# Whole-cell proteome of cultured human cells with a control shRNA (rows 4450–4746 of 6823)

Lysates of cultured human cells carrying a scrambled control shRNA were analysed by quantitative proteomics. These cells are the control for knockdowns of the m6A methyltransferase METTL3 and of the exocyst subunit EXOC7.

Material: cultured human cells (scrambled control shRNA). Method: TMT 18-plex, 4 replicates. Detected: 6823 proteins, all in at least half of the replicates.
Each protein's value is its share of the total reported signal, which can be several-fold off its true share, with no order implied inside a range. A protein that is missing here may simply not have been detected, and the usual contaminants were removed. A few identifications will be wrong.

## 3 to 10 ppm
AAGAB – Alpha- and gamma-adaptin-binding protein p34
ABCC5 – ATP-binding cassette sub-family C member 5
ABRAXAS1 – BRCA1-A complex subunit Abraxas 1
ACBD5 – Acyl-CoA-binding domain-containing protein 5
ACVR1 – Activin receptor type-1
ADAT3 – Probable inactive tRNA-specific adenosine deaminase-like protein 3
AFG2B – ATPase family gene 2 protein homolog B
ALKBH5 – RNA demethylase ALKBH5
AMOTL2 – Angiomotin-like protein 2
ANKIB1 – Ankyrin repeat and IBR domain-containing protein 1
ANKRD27 – Ankyrin repeat domain-containing protein 27
ANKRD50 – Ankyrin repeat domain-containing protein 50
APC – Adenomatous polyposis coli protein
APPBP2 – Amyloid protein-binding protein 2
APPL2 – DCC-interacting protein 13-beta
ARK2N – Protein ARK2N
ARL1 – ADP-ribosylation factor-like protein 1
ARPIN – Arpin
ASCC1 – Activating signal cointegrator 1 complex subunit 1
ATG2B – Autophagy-related protein 2 homolog B
ATP6V0A2 – V-type proton ATPase 116 kDa subunit a 2
ATPAF2 – ATP synthase mitochondrial F1 complex assembly factor 2
ATRAID – All-trans retinoic acid-induced differentiation factor
BAIAP2L1 – BAR/IMD domain-containing adapter protein 2-like 1
BBX – HMG box transcription factor BBX
BID – BH3-interacting domain death agonist
BPGM – Bisphosphoglycerate mutase
BRD2 – Bromodomain-containing protein 2
BTBD1 – BTB/POZ domain-containing protein 1
C19orf53 – Leydig cell tumor 10 kDa protein homolog
C1orf198 – Uncharacterized protein C1orf198
C2orf49 – Ashwin
C9orf40 – Uncharacterized protein C9orf40
CASC3 – Protein CASC3
CCDC167 – Coiled-coil domain-containing protein 167
CCDC59 – Thyroid transcription factor 1-associated protein 26
CCDC85C – Coiled-coil domain-containing protein 85C
CCDC86 – Coiled-coil domain-containing protein 86
CCDC90B – Coiled-coil domain-containing protein 90B, mitochondrial
CDC20 – Cell division cycle protein 20 homolog
CDC26 – Anaphase-promoting complex subunit CDC26
CEP78 – Centrosomal protein of 78 kDa
CEP85 – Centrosomal protein of 85 kDa
CGN – Cingulin
CHAC2 – Glutathione-specific gamma-glutamylcyclotransferase 2
CHD9 – Chromodomain-helicase-DNA-binding protein 9
CHLSN – Protein cholesin
CKS2 – Cyclin-dependent kinases regulatory subunit 2
CLP1 – Polyribonucleotide 5'-hydroxyl-kinase Clp1
CNOT10 – CCR4-NOT transcription complex subunit 10
CNOT11 – CCR4-NOT transcription complex subunit 11
COMMD5 – COMM domain-containing protein 5
COQ9 – Ubiquinone biosynthesis protein COQ9, mitochondrial
COX7A2L – Cytochrome c oxidase subunit 7A2-like, mitochondrial
COX7C – Cytochrome c oxidase subunit 7C, mitochondrial
CTSS – Cathepsin S
CXXC1 – CXXC-type zinc finger protein 1
CYTH3 – Cytohesin-3
DAPK3 – Death-associated protein kinase 3
DCAF10 – DDB1- and CUL4-associated factor 10
DCAF5 – DDB1- and CUL4-associated factor 5
DCBLD2 – Discoidin, CUB and LCCL domain-containing protein 2
DGKH – Diacylglycerol kinase eta
DNAAF2 – Protein kintoun
DNASE2 – Deoxyribonuclease-2-alpha
DOCK10 – Dedicator of cytokinesis protein 10
DOHH – Deoxyhypusine hydroxylase
DPCD – Protein DPCD
DPH2 – 2-(3-amino-3-carboxypropyl)histidine synthase subunit 2
DSN1 – Kinetochore-associated protein DSN1 homolog
DTNBP1 – Dysbindin
DYNC2H1 – Cytoplasmic dynein 2 heavy chain 1
EBNA1BP2 – Probable rRNA-processing protein EBP2
ECM1 – Extracellular matrix protein 1
EEFSEC – Selenocysteine-specific elongation factor
EIF4EBP1 – Eukaryotic translation initiation factor 4E-binding protein 1
EMB – Embigin
ERCC5 – DNA excision repair protein ERCC-5
ERMP1 – Endoplasmic reticulum metallopeptidase 1
ESPL1 – Separin
EVI5L – EVI5-like protein
EXOC6 – Exocyst complex component 6
FAM76B – Protein FAM76B
FER – Tyrosine-protein kinase Fer
FGFR1OP2 – FGFR1 oncogene partner 2
FHIT – Bis(5'-adenosyl)-triphosphatase
FKBP10 – Peptidyl-prolyl cis-trans isomerase FKBP10
FKRP – Ribitol 5-phosphate transferase FKRP
FLYWCH2 – FLYWCH family member 2
FNBP4 – Formin-binding protein 4
FNTB – Protein farnesyltransferase subunit beta
FOSL1 – Fos-related antigen 1
FRMD5 – FERM domain-containing protein 5
GABPA – GA-binding protein alpha chain
GALNT6 – Polypeptide N-acetylgalactosaminyltransferase 6
GATD1 – Glutamine amidotransferase-like class 1 domain-containing protein 1
GDE1 – Glycerophosphodiester phosphodiesterase 1
GEMIN8 – Gem-associated protein 8
GGA1 – ADP-ribosylation factor-binding protein GGA1
GHITM – Growth hormone-inducible transmembrane protein
GID8 – Glucose-induced degradation protein 8 homolog
GLA – Alpha-galactosidase A
GLIPR2 – Golgi-associated plant pathogenesis-related protein 1
GMEB2 – Glucocorticoid modulatory element-binding protein 2
GPAT3 – Glycerol-3-phosphate acyltransferase 3
GRB10 – Growth factor receptor-bound protein 10
GUF1 – Translation factor GUF1, mitochondrial
GXYLT1 – Glucoside xylosyltransferase 1
HAUS4 – HAUS augmin-like complex subunit 4
HAUS5 – HAUS augmin-like complex subunit 5
HAUS7 – HAUS augmin-like complex subunit 7
HAUS8 – HAUS augmin-like complex subunit 8
HCFC2 – Host cell factor 2
HERC2P3 – Putative HERC2-like protein 3
HMMR – Hyaluronan mediated motility receptor
HOOK2 – Protein Hook homolog 2
HPS6 – BLOC-2 complex member HPS6
IDS – Iduronate 2-sulfatase
IFT25 – Intraflagellar transport protein 25 homolog
IFT56 – Intraflagellar transport protein 56
IFT81 – Intraflagellar transport protein 81 homolog
IMPA2 – Inositol monophosphatase 2
IPO13 – Importin-13
IPO8 – Importin-8
IQSEC1 – IQ motif and SEC7 domain-containing protein 1
JAK1 – Tyrosine-protein kinase JAK1
KATNA1 – Katanin p60 ATPase-containing subunit A1
KATNB1 – Katanin p80 WD40 repeat-containing subunit B1
KBTBD4 – Kelch repeat and BTB domain-containing protein 4
KCMF1 – E3 ubiquitin-protein ligase KCMF1
KEAP1 – Kelch-like ECH-associated protein 1
KNL1 – Outer kinetochore KNL1 complex subunit KNL1
LAGE3 – EKC/KEOPS complex subunit LAGE3
LDLRAP1 – Low density lipoprotein receptor adapter protein 1
LSR – Lipolysis-stimulated lipoprotein receptor
MAFF – Transcription factor MafF
MAGEC1 – Melanoma-associated antigen C1
MALSU1 – Mitochondrial assembly of ribosomal large subunit protein 1
MAN2A2 – Alpha-mannosidase 2x
MAP3K2 – Mitogen-activated protein kinase kinase kinase 2
MBD2 – Methyl-CpG-binding domain protein 2
MED28 – Mediator of RNA polymerase II transcription subunit 28
METTL26 – Methyltransferase-like 26
MIF4GD – MIF4G domain-containing protein
MINDY1 – Ubiquitin carboxyl-terminal hydrolase MINDY-1
MISP – Mitotic interactor and substrate of PLK1
MPC2 – Mitochondrial pyruvate carrier 2
MPG – DNA-3-methyladenine glycosylase
MRPS17 – Small ribosomal subunit protein uS17m
MTHFD2 – Bifunctional methylenetetrahydrofolate dehydrogenase/cyclohydrolase, mitochondrial
MTO1 – 5-taurinomethyluridine-[tRNA] synthase subunit MTO1, mitochondrial
MTRR – Methionine synthase reductase
MTX3 – Metaxin-3
MYO5B – Unconventional myosin-Vb
MYO9A – Unconventional myosin-IXa
NBEA – Neurobeachin
NBEAL1 – Neurobeachin-like protein 1
NDUFA13 – NADH dehydrogenase [ubiquinone] 1 alpha subcomplex subunit 13
NDUFS6 – NADH dehydrogenase [ubiquinone] iron-sulfur protein 6, mitochondrial
NEMP1 – Nuclear envelope integral membrane protein 1
NGLY1 – Peptide-N(4)-(N-acetyl-beta-glucosaminyl)asparagine amidase
NHS – Actin remodeling regulator NHS
NIFK – MKI67 FHA domain-interacting nucleolar phosphoprotein
NSMCE1 – Non-structural maintenance of chromosomes element 1 homolog
NUP43 – Nucleoporin Nup43
OBSL1 – Obscurin-like protein 1
OGFOD3 – 2-oxoglutarate and iron-dependent oxygenase domain-containing protein 3
OSBPL1A – Oxysterol-binding protein-related protein 1
OXNAD1 – Oxidoreductase NAD-binding domain-containing protein 1
PAG1 – Phosphoprotein associated with glycosphingolipid-enriched microdomains 1
PALM – Paralemmin-1
PARN – Poly(A)-specific ribonuclease PARN
PDE4DIP – Myomegalin
PEX11B – Peroxisomal membrane protein 11B
PEX19 – Peroxisomal biogenesis factor 19
PHYH – Phytanoyl-CoA dioxygenase, peroxisomal
PIBF1 – Progesterone-induced-blocking factor 1
PIK3C2A – Phosphatidylinositol 4-phosphate 3-kinase C2 domain-containing subunit alpha
PLK1 – Serine/threonine-protein kinase PLK1
PLXNA3 – Plexin-A3
PNKP – Bifunctional polynucleotide phosphatase/kinase
PNPLA8 – Calcium-independent phospholipase A2-gamma
POGZ – Pogo transposable element with ZNF domain
POLE – DNA polymerase epsilon catalytic subunit A
POLR2M – DNA-directed RNA polymerase II subunit GRINL1A
PPAN – Suppressor of SWI4 1 homolog
PPHLN1 – Periphilin-1
PPP1R9B – Neurabin-2
PPP2R3A – Serine/threonine-protein phosphatase 2A regulatory subunit B'' subunit alpha
PRCP – Lysosomal Pro-X carboxypeptidase
PRMT6 – Protein arginine N-methyltransferase 6
PSD3 – PH and SEC7 domain-containing protein 3
PSMC3IP – Homologous-pairing protein 2 homolog
PTDSS1 – Phosphatidylserine synthase 1
PTEN – Phosphatidylinositol 3,4,5-trisphosphate 3-phosphatase and dual-specificity protein phosphatase PTEN
PTPRE – Receptor-type tyrosine-protein phosphatase epsilon
PTPRM – Receptor-type tyrosine-protein phosphatase mu
PYCARD – Apoptosis-associated speck-like protein containing a CARD
RAD17 – Cell cycle checkpoint protein RAD17
RASA2 – Ras GTPase-activating protein 2
RBM7 – RNA-binding protein 7
RELB – Transcription factor RelB
RHBDF2 – Inactive rhomboid protein 2
RIOK1 – Serine/threonine-protein kinase RIO1
RLIG1 – RNA ligase 1
RNF11 – RING finger protein 11
RNF121 – E3 ubiquitin ligase RNF121
RNF25 – E3 ubiquitin-protein ligase RNF25
RPAIN – RPA-interacting protein
RPAP1 – RNA polymerase II-associated protein 1
RWDD4 – RWD domain-containing protein 4
SAMD1 – Sterile alpha motif domain-containing protein 1
SAP130 – Histone deacetylase complex subunit SAP130
SAV1 – Protein salvador homolog 1
SDHAF4 – Succinate dehydrogenase assembly factor 4, mitochondrial
SEMA4C – Semaphorin-4C
SETD2 – Histone-lysine N-methyltransferase SETD2
SETDB1 – Histone-lysine N-methyltransferase SETDB1
SETX – Probable helicase senataxin
SH2D3A – SH2 domain-containing protein 3A
SH3BP1 – SH3 domain-binding protein 1
SH3BP5L – SH3 domain-binding protein 5-like
SH3PXD2A – SH3 and PX domain-containing protein 2A
SLC12A6 – Solute carrier family 12 member 6
SLC1A4 – Neutral amino acid transporter A
SLC26A2 – Sulfate transporter
SLC30A9 – Proton-coupled zinc antiporter SLC30A9, mitochondrial
SLC35C1 – GDP-fucose transporter 1
SLX9 – Ribosome biogenesis protein SLX9 homolog
SMAGP – Small cell adhesion glycoprotein
SMC5 – Structural maintenance of chromosomes protein 5
SNX29 – Sorting nexin-29
SORBS3 – Vinexin
SPAST – Spastin
SPRY2 – Protein sprouty homolog 2
SRPK2 – SRSF protein kinase 2
SSR3 – Translocon-associated protein subunit gamma
ST7 – Suppressor of tumorigenicity 7 protein
STAP2 – Signal-transducing adaptor protein 2
STBD1 – Starch-binding domain-containing protein 1
STMN3 – Stathmin-3
STX1A – Syntaxin-1A
STX2 – Syntaxin-2
SUGP2 – SURP and G-patch domain-containing protein 2
TAF6L – TAF6-like RNA polymerase II p300/CBP-associated factor-associated factor 65 kDa subunit 6L
TAMM41 – Phosphatidate cytidylyltransferase, mitochondrial
TASOR – Protein TASOR
TBC1D17 – TBC1 domain family member 17
TDRD7 – Tudor domain-containing protein 7
TFCP2 – Alpha-globin transcription factor CP2
TK1 – Thymidine kinase, cytosolic
TKFC – Triokinase/FMN cyclase
TMED3 – Transmembrane emp24 domain-containing protein 3
TMEM163 – Transmembrane protein 163
TMEM192 – Transmembrane protein 192
TMEM87B – Transmembrane protein 87B
TMOD2 – Tropomodulin-2
TNFRSF10D – Tumor necrosis factor receptor superfamily member 10D
TOMM22 – Mitochondrial import receptor subunit TOM22 homolog
TOR1A – Torsin-1A
TOX4 – TOX high mobility group box family member 4
TPST1 – Protein-tyrosine sulfotransferase 1
TRAFD1 – TRAF-type zinc finger domain-containing protein 1
TRAPPC12 – Trafficking protein particle complex subunit 12
TRAPPC3 – Trafficking protein particle complex subunit 3
TRIM2 – Tripartite motif-containing protein 2
TRIM24 – Transcription intermediary factor 1-alpha
TRIM3 – Tripartite motif-containing protein 3
TRMU – Mitochondrial tRNA-specific 2-thiouridylase 1
TSEN2 – tRNA-splicing endonuclease subunit Sen2
TSPAN3 – Tetraspanin-3
TUBE1 – Tubulin epsilon chain
TYK2 – Non-receptor tyrosine-protein kinase TYK2
UBE2A – Ubiquitin-conjugating enzyme E2 A
UBE2E1 – Ubiquitin-conjugating enzyme E2 E1
UIMC1 – BRCA1-A complex subunit RAP80
USF2 – Upstream stimulatory factor 2
USP22 – Ubiquitin carboxyl-terminal hydrolase 22
VANGL1 – Vang-like protein 1
VIPAS39 – Spermatogenesis-defective protein 39 homolog
VPS37A – Vacuolar protein sorting-associated protein 37A
VPS41 – Vacuolar protein sorting-associated protein 41 homolog
WDCP – WD repeat and coiled-coil-containing protein
WDR13 – WD repeat-containing protein 13
WDR33 – pre-mRNA 3' end processing protein WDR33
WDR89 – WD repeat-containing protein 89
WIPI2 – WD repeat domain phosphoinositide-interacting protein 2
XPA – DNA repair protein complementing XP-A cells
XRN1 – 5'-3' exoribonuclease 1
YBEY – Endoribonuclease YbeY
ZBTB1 – Zinc finger and BTB domain-containing protein 1
ZBTB21 – Zinc finger and BTB domain-containing protein 21
ZC3H11A – Zinc finger CCCH domain-containing protein 11A
ZFP36L1 – mRNA decay activator protein ZFP36L1
ZMYND8 – MYND-type zinc finger-containing chromatin reader ZMYND8
ZNF217 – Zinc finger protein 217
ZNHIT2 – Zinc finger HIT domain-containing protein 2